Ras-related protein RABA1e (RABA1E), Arabidopsis thaliana

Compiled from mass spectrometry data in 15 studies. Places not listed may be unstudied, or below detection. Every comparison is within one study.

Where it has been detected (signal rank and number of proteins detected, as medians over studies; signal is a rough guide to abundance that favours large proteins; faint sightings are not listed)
- dry seed [rank 530 of 2800 (1 study)]
- seedling [rank 1100 of 4000 (5 studies, 930 to 3100)]
- seedling (Arabidopsis thaliana with Actinacidiphila cocklensis) [rank 1000 of 2400 (1 study)]
- seedling (Arabidopsis thaliana with Actinacidiphila bryophytorum) [rank 1000 of 2400 (1 study)]
- shoot [rank 1800 of 5200 (2 studies, 500 to 3100)]
- root [rank 1800 of 4700 (2 studies, 270 to 3300)]
- whole plant [rank 2600 of 5400 (2 studies, 870 to 4300)]

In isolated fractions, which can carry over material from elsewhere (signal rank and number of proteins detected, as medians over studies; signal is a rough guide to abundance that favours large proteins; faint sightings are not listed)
- seed, polysomes [rank 370 of 5300 (1 study)]
- seed, monosomes [rank 860 of 5900 (1 study)]
- root, plasma membrane [rank 1000 of 4800 (1 study)]

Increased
- Arabidopsis thaliana Col-0 plants; nitrogen starvation vs control with nitrogen: 2.1x (n=4)
- Arabidopsis thaliana plants; nitrogen starvation vs control with nitrogen, in atg8 nine-gene mutant: quantified only in atg8 N starvation (n=4)

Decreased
- whole seedlings of Arabidopsis thaliana Col-0 grown 3 days in the dark; 72 h white light vs 0 h (etiolated): 1.7x (n=3)
- Arabidopsis thaliana plants; nitrogen starvation vs control with nitrogen, in atg5 knockout: 26x (n=4)
- Arabidopsis thaliana plants; nitrogen starvation vs control with nitrogen, in atg7 knockout: 3.3x (n=4)

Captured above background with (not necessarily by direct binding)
- streptavidin pull-downs of biotinylated proteins from five-day-old Arabidopsis thaliana seedlings; TurboID-YFP-REM1.2 vs Col-0 without TurboID, both in 0.5 M sorbitol for 15 min: quantified only in REM1.2 sorbitol (n=3)